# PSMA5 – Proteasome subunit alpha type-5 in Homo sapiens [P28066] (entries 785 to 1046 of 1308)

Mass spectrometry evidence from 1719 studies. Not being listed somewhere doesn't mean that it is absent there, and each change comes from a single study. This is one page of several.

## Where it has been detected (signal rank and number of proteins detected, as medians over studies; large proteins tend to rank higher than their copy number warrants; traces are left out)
* ventricular zone — #730 of 2600 (1 study)
* esophageal epithelium — #720 of 2500 (1 study)
* temporal lobe — #890 of 3800 (1 study)
* bronchoalveolar lavage fluid (Homo sapiens with Severe acute respiratory syndrome coronavirus 2) — #390 of 720 (1 study)
* C-33 A cells — #540 of 1400 (1 study)
* HEK293T cells (Homo sapiens with Human immunodeficiency virus 1) — #410 of 800 (1 study)
* C-28/I2 cells — #910 of 3800 (1 study)
* A549 cells (Homo sapiens with Human adenovirus C serotype 5) — #1100 of 5600 (1 study)
* saliva — #410 of 790 (7 studies, 290 to 540)
* KM12 cells — #1100 of 5500 (2 studies, 850 to 1300)
* pancreatic ductal adenocarcinoma cells — #560 of 1400 (1 study)
* occipital cortex — #920 of 3800 (1 study)
* tumor — #1200 of 6200 (1 study)
* nasal epithelium ALI culture — #990 of 4300 (1 study)
* ovary — #910 of 3600 (2 studies, 830 to 990)
* Ishikawa cells — #1100 of 5400 (2 studies, 300 to 1900)
* astrocytes (Homo sapiens with Human immunodeficiency virus 1 with Severe acute respiratory syndrome coronavirus 2) — #1100 of 5600 (1 study)
* frontal cortex — #900 of 3500 (6 studies, 480 to 1900)
* HFFF-TERT fibroblasts (Homo sapiens with Human betaherpesvirus 5) — #1300 of 7000 (2 studies, 1100 to 1400)
* gastric tumor tissue immune cells — #620 of 1600 (1 study)
* pelvis bone marrow — #1100 of 5500 (1 study)
* dorsolateral prefrontal cortex — #820 of 2800 (1 study)
* duodenum — #560 of 1300 (2 studies, 460 to 660)
* HD-MB03 cells — #1000 of 4300 (2 studies)
* nasal epithelium ALI culture (Homo sapiens with Severe acute respiratory syndrome coronavirus 2) — #1000 of 4300 (1 study)
* 1411H cells — #710 of 2100 (1 study)
* cortical plate — #790 of 2600 (1 study)
* follicular fluid — #480 of 980 (1 study)
* cartilage — #390 of 620 (1 study)
* bile duct — #820 of 2800 (2 studies, 440 to 1200)
* LNCaP-abl cells — #680 of 1900 (1 study)
* placental villi — #900 of 3200 (1 study)
* white matter — #800 of 2600 (5 studies, 700 to 1500)
* ovarian carcinoma — #1000 of 4400 (1 study)
* metastatic pancreatic ductal adenocarcinoma tumor — #1300 of 7000 (1 study)
* LNCaP AI cells — #1300 of 6700 (1 study)
* LM2 cells — #1400 of 7400 (1 study)
* synovial membrane — #1300 of 7000 (1 study)
* urothelial tumor cells — #980 of 3700 (1 study)
* distal colon — #640 of 1600 (1 study)
* proximal colon — #640 of 1600 (1 study)
* cerebellum — #1000 of 3700 (5 studies, 710 to 1600)
* SNU-423 cells — #1300 of 6600 (1 study)
* craniopharyngioma — #990 of 3600 (1 study)
* endothelial cells — #1100 of 4300 (1 study)
* spleen — #940 of 3200 (1 study)
* uterosacral ligament — #490 of 870 (1 study)
* terminal ileum — #650 of 1500 (1 study)
* MDA-MB-435 cells — #750 of 2000 (1 study)
* substantia nigra — #1200 of 5000 (2 studies, 830 to 1600)
* thyroid — #740 of 1900 (3 studies, 530 to 780)
* NCM460 cells — #620 of 1300 (1 study)
* kidney cortex — #1200 of 4600 (2 studies, 680 to 1600)
* urothelial tumoroids — #1100 of 3800 (1 study)
* ileal surface epithelium — #550 of 1100 (1 study)
* bladder cancer cell lines — #1200 of 4900 (1 study)
* RH36 cells — #1100 of 4300 (1 study)
* parietal cortex — #1000 of 3700 (1 study)
* blood plasma — #510 of 840 (1 study)
* liver spheroids — #1100 of 3700 (2 studies, 990 to 1100)
* appendix — #790 of 2000 (1 study)
* glomeruli — #710 of 1600 (3 studies, 170 to 730)
* occipital artery — #1200 of 4200 (1 study)
* SW1710 cells — #900 of 2500 (1 study)
* NP/inner annulus fibrosus — #560 of 990 (1 study)
* Tig120 fibroblasts — #1100 of 3500 (1 study)
* gastric tumor tissue — #690 of 1500 (1 study)
* temporal artery — #1200 of 4200 (1 study)
* glioblastoma primary cells — #1000 of 3200 (1 study)
* CHP-212 cells — #800 of 1900 (1 study)
* medulla oblongata — #990 of 2900 (1 study)
* intermediate monocytes — #1200 of 4100 (1 study)
* gastric tumor stroma — #720 of 1500 (1 study)
* nasal mucosa — #920 of 2400 (2 studies, 490 to 1300)
* 3D bone model — #1100 of 3300 (1 study)
* Huh7 cells (Homo sapiens with Dengue virus) — #810 of 1800 (1 study)
* prefrontal cortex — #770 of 1600 (3 studies, 330 to 1400)
* cardiac microtissue — #1100 of 3300 (1 study)
* HBLAK cells — #940 of 2400 (1 study)
* seminal vesicle — #820 of 1800 (1 study)
* 451Lu cells — #1200 of 4000 (1 study)
* breast lobules — #580 of 900 (1 study)
* stem cell-derived cerebral organoids — #1500 of 5600 (1 study)
* maternal-fetal contact region — #680 of 1200 (1 study)
* BJ fibroblasts — #980 of 2500 (1 study)
* OV231 cells — #1700 of 7200 (1 study)
* thoracic aorta — #1600 of 6800 (1 study)
* diffuse intrinsic pontine glioma cells — #1000 of 2600 (1 study)
* Huh7 cells (Homo sapiens with MERS coronavirus) — #1700 of 6900 (1 study)
* amniotic fluid cells — #860 of 1800 (3 studies, 370 to 1100)
* intracellular in epithelial cells (Pseudomonas aeruginosa with Homo sapiens) — #1300 of 4200 (1 study)
* placental villi (Homo sapiens with Zika virus) — #1200 of 3200 (1 study)
* BPH1 cells — #820 of 1600 (1 study)
* cerebrospinal fluid — #660 of 1000 (1 study)
* middle temporal gyrus — #1200 of 3200 (1 study)
* drain fluid — #820 of 1500 (1 study)
* ovarian clear cell carcinoma cells — #1700 of 6100 (1 study)
* MCF7-TR cells — #760 of 1300 (1 study)
* left atrial appendage — #1000 of 2200 (1 study)
* midbrain organoids — #1400 of 4400 (2 studies, 480 to 2400)
* VM-Cub-1 cells — #1100 of 2400 (1 study)
* embryo — #750 of 1200 (1 study)
* sensorimotor cortex — #1200 of 3200 (1 study)
* proximal tubular epithelial cells — #1800 of 6400 (1 study)
* saliva (microbial community with Homo sapiens) — #750 of 1100 (1 study)
* KM12L4a cells — #1700 of 5600 (1 study)
* air-liquid interface bronchial epithelial cultures (Homo sapiens with Rhinovirus C) — #990 of 1900 (1 study)
* pleura — #1700 of 5500 (1 study)
* MKN45 cells — #1100 of 2400 (1 study)
* osteosarcoma cells — #1900 of 7100 (1 study)
* motor cortex — #1300 of 3000 (1 study)
* KBM-7 cells — #2000 of 7500 (1 study)
* SEM cells — #2100 of 8100 (1 study)
* valve interstitial cells — #2100 of 7600 (1 study)
* temporal cortex — #1600 of 4800 (2 studies, 1000 to 2300)
* MDA-MB-231-LM2 cells — #1800 of 5600 (1 study)
* RC-K8 cells — #2200 of 7800 (1 study)
* outer annulus fibrosus — #960 of 1500 (1 study)
* OCI cells — #1400 of 2900 (1 study)
* urine — #1200 of 2300 (3 studies, 1100 to 1400)
* HFE145 cells — #1300 of 2400 (1 study)
* PEO1 cells — #2100 of 6300 (1 study)
* giant cell tumor of bone cells — #2200 of 7000 (1 study)
* fibroblasts (Homo sapiens with Human betaherpesvirus 5) — #2200 of 6900 (1 study)
* HFF cells infected with parasites (Toxoplasma gondii with Homo sapiens) — #1700 of 4000 (1 study)
* osteoblasts — #2300 of 7100 (1 study)
* SW480 and SW620 cells — #1700 of 3700 (1 study)
* paraganglioma — #1700 of 3500 (1 study)
* NUGC-4 cells — #1400 of 2300 (1 study)
* CHME3 cells — #1900 of 3800 (1 study)
* trigeminal ganglion — #1500 of 2300 (1 study)
* HLE-B3 cells — #2200 of 4600 (1 study)
* iPSC-derived cardioids — #2400 of 4600 (1 study)
* D283 Med cells — #3400 of 9600 (1 study)
* embryoid bodies — #3200 of 7200 (1 study)
* feces (microbial community with Homo sapiens) — #2100 of 3000 (1 study)

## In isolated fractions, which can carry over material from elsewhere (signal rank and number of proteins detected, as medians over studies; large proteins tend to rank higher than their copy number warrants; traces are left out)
* LS1034 cells, culture medium — #51 of 5700 (1 study)
* LNCaP cells, extracellular vesicles — #43 of 3800 (1 study)
* IMR-90 cells, soluble fraction — #72 of 7100 (1 study)
* cingulate gyrus, sarkosyl-insoluble fraction — #36 of 1100 (1 study)
* SW480 cells, culture medium — #90 of 3700 (2 studies, 44 to 140)
* red blood cells, membrane vesicles — #34 of 410 (1 study)
* apoptotic bodies, extracellular vesicles — #81 of 2200 (1 study)
* endothelial cells, extracellular vesicles — #58 of 1100 (1 study)
* HEK293T cells, extracellular vesicles — #88 of 2100 (3 studies, 83 to 690)
* red blood cells, membranes — #53 of 770 (2 studies, 41 to 65)
* pancreatic ductal adenocarcinoma cells, secretome — #110 of 3100 (1 study)
* MDA-MB-231 cells, cytosol — #150 of 4200 (1 study)
* Brodmann area 39 cortex, sarkosyl-insoluble fraction — #84 of 1200 (1 study)
* AC16 cells, extracellular vesicles — #110 of 2000 (1 study)
* MHCC97L cells, culture medium — #81 of 1100 (1 study)
* mesenchymal stromal cells, extracellular vesicles — #120 of 2200 (1 study)
* HCT116 cells, culture medium — #130 of 2400 (2 studies, 110 to 150)
* breast fibroblasts, extracellular vesicles — #90 of 1100 (1 study)
* HEK293F cells, cytosol — #150 of 2900 (1 study)
* THP-1 cells, culture medium — #120 of 2000 (1 study)
* OMM2.5 cells, extracellular vesicles — #110 of 1600 (1 study)
* BEAS-2B cells, cytoplasm — #170 of 3800 (1 study)
* RL95-2 cells, extracellular vesicles — #110 of 1400 (1 study)
* BLaER1 cells, chromatin — #210 of 4800 (1 study)
* monocyte-derived macrophages, culture medium — #93 of 930 (1 study)
* COLO 205 cells, culture medium — #140 of 2200 (1 study)
* MIA PaCa-2 cells, membranes — #150 of 2300 (1 study)
* PC-3 cells, extracellular vesicles — #190 of 3600 (1 study)
* breast cancer cell lines, culture medium — #120 of 1500 (1 study)
* frontal cortex, sarkosyl-insoluble fraction — #150 of 2100 (1 study)
* ASC52telo cells, extracellular vesicles — #200 of 3700 (1 study)
* HEK293T cells, gel filtration complex fractions — #140 of 1500 (1 study)
* myotubes, culture medium — #180 of 2500 (1 study)
* MIA PaCa-2 cells, culture medium — #180 of 2600 (2 studies, 150 to 220)
* RKO cells, culture medium — #170 of 2200 (1 study)
* HEK293 cells, soluble fraction — #240 of 4300 (1 study)
* MDA-MB-231 cells, sheddome supernatant — #170 of 2100 (1 study)
* fibroblasts, cytosol — #290 of 6100 (1 study)
* H1299 cells, nuclear inclusions — #220 of 3300 (1 study)
* HEK293 cells, extracellular vesicles — #110 of 770 (1 study)
* HT-29 cells, culture medium — #180 of 2200 (1 study)
* HUVEC, culture medium — #220 of 3100 (1 study)
* fibroblasts, cytosol (Homo sapiens with Murine respirovirus) — #300 of 5900 (1 study)
* iPSC-derived cardiomyocytes, culture medium — #160 of 1500 (1 study)
* K562 cells, lysosomal insoluble fraction — #240 of 3600 (1 study)
* pancreatic cancer stem cells, culture medium — #150 of 1400 (1 study)
* brain microvascular endothelial cells, extracellular vesicles (Homo sapiens with Escherichia coli) — #140 of 1200 (1 study)
* colorectal cancer organoids, culture medium — #250 of 3700 (1 study)
* HEK293F cells, cytoplasm — #320 of 5700 (1 study)
* pancreatic cancer cells, culture medium — #160 of 1300 (1 study)
* N/TERT keratinocytes, culture medium — #120 of 740 (1 study)
* iPSC-derived motor neurons, synaptosomes — #250 of 3300 (1 study)
* MDA-MB-231 cells, nucleus — #290 of 4600 (1 study)
* 3D bone model, culture medium — #210 of 2300 (1 study)
* HNSCC cell lines, culture medium — #250 of 3000 (1 study)
* MT-2 cells, culture medium (Homo sapiens with human T-lymphotropic virus 1) — #130 of 830 (1 study)
* neuroblastoma xenograft, plasma membrane — #300 of 4300 (1 study)
* MDA-MB-231 cells, membranes — #300 of 4300 (1 study)
* NGP cells, plasma membrane — #340 of 5500 (1 study)
* engineered vascular tissue, soluble extract — #430 of 8100 (1 study)
* HEK293 cells, cytosol — #220 of 2200 (2 studies, 180 to 270)
* PLB-985 cells, extracellular vesicles — #180 of 1500 (1 study)
* A549 cells, culture medium — #260 of 2900 (2 studies, 240 to 290)
* melanoma cells, 40S ribosomal subunits — #100 of 460 (1 study)
* cerebral organoids, extracellular vesicles — #180 of 1300 (1 study)
* PLB-985 cells, extracellular vesicles (Homo sapiens with Aspergillus fumigatus) — #190 of 1500 (1 study)
* HPDE cells, culture medium — #220 of 2000 (1 study)
* HPDE H6c7 cells, culture medium — #110 of 510 (1 study)
* BxPC-3 cells, culture medium — #260 of 2600 (1 study)
* 16HBE14o- cells, extracellular vesicles — #150 of 830 (1 study)
* glioblastoma cells, culture medium — #260 of 2300 (2 studies, 240 to 270)
* MDA-MB-231 cells, extracellular vesicles — #230 of 1800 (4 studies, 190 to 270)
* brain microvascular endothelial cells, culture medium — #230 of 1700 (1 study)
* vascular smooth muscle cells, extracellular vesicles — #270 of 2300 (2 studies, 160 to 370)
* HepG2 cells, culture medium — #190 of 1100 (1 study)
* HS-5 cells, culture medium — #250 of 1900 (1 study)
* iPSC-derived astrocytes, extracellular vesicles — #340 of 3600 (1 study)
* liver, RIPA-soluble fraction — #270 of 2200 (1 study)
* U2OS cells, mitochondria-enriched membranes — #360 of 3900 (1 study)
* induced pluripotent stem cells, culture medium — #230 of 1600 (1 study)
* umbilical vein endothelial cells, mitochondria — #320 of 2900 (1 study)
* neutrophils, cytosol — #240 of 1500 (1 study)
* THP-1 macrophages, culture medium — #210 of 1200 (1 study)
* MDA-MB-468 cells, culture medium — #310 of 2400 (1 study)
* Caco-2 cells, culture medium — #290 of 2100 (2 studies, 260 to 310)
* pancreatic stellate cells, culture medium — #290 of 2100 (1 study)
* tumoroids, culture medium — #170 of 760 (1 study)
* MCF-7 cells, extracellular vesicles — #300 of 2000 (4 studies, 240 to 480)
* blood, depleted of abundant proteins — #180 of 710 (1 study)
* PANC-1 cells, culture medium — #310 of 2200 (2 studies, 260 to 360)
* IMR-5 cells, plasma membrane — #440 of 4500 (1 study)
* AGS cells, extracellular vesicles — #250 of 1400 (1 study)
* activated naive B cells, cytoplasm — #160 of 560 (1 study)
* colorectal cancer cell lines, culture medium — #430 of 4100 (1 study)
* foreskin fibroblasts, nucleus — #450 of 4500 (1 study)
* JEG-3 cells, extracellular vesicles (Homo sapiens with Zika virus) — #270 of 1600 (1 study)
* amniotic epithelial cells, culture medium — #200 of 890 (1 study)
* MCF10A cells, extracellular vesicles — #260 of 1500 (2 studies, 240 to 290)
* MEG-01 cells, secretome — #330 of 2300 (1 study)
* HepaRG cells, culture medium — #170 of 640 (1 study)
* middle frontal gyrus, membranes — #280 of 1700 (1 study)
* brain microvascular endothelial cells, extracellular vesicles — #270 of 1500 (2 studies, 200 to 340)
* 16HBE14o- cells, microvesicles (Homo sapiens with Mycobacteroides abscessus) — #460 of 4500 (1 study)
* AGS cells, extracellular vesicles (Homo sapiens with Helicobacter pylori) — #270 of 1600 (1 study)
* LoVo cells, culture medium — #320 of 2100 (1 study)
* hippocampus, lysis buffer extract — #460 of 4300 (1 study)
* frontal cortex, high-speed pellet — #230 of 1100 (1 study)
* HEK293 cells, culture medium — #300 of 1900 (2 studies, 260 to 350)
* bronchoalveolar lavage fluid, depleted of abundant proteins — #190 of 720 (1 study)
* NBL-S cells, plasma membrane — #500 of 4800 (1 study)
* KG-1a cells, SMA-resistant membranes — #380 of 2700 (1 study)
* HaCaT cells, culture medium — #250 of 1200 (2 studies, 180 to 330)
* lung cancer cell lines, culture medium — #470 of 4100 (1 study)
* neuroblastoma tumoroids, culture medium — #260 of 1200 (1 study)
* NLF cells, plasma membrane — #480 of 4300 (1 study)
* umbilical vein endothelial cells, mitochondria (Homo sapiens with Acinetobacter baumannii) — #370 of 2600 (1 study)
* A431 cells, culture medium — #250 of 1100 (1 study)
* HCT116 cells, cytoplasm — #400 of 3000 (2 studies, 220 to 590)
* foreskin fibroblasts, cytoplasm — #570 of 5900 (1 study)
* MIA PaCa-2 cells, soluble fraction — #340 of 2000 (1 study)
* HIPEC cells, extracellular vesicles (Homo sapiens with Human betaherpesvirus 5) — #360 of 2300 (1 study)
* seminal plasma, extracellular vesicles — #360 of 2200 (1 study)
* MDA-MB-231 cells, culture medium — #400 of 2700 (3 studies, 390 to 620)
* BEAS-2B cells, nucleus — #460 of 3600 (1 study)
* U2OS cells, microtubule-enriched residue — #410 of 2800 (1 study)
* primary hepatocytes, culture medium — #230 of 870 (1 study)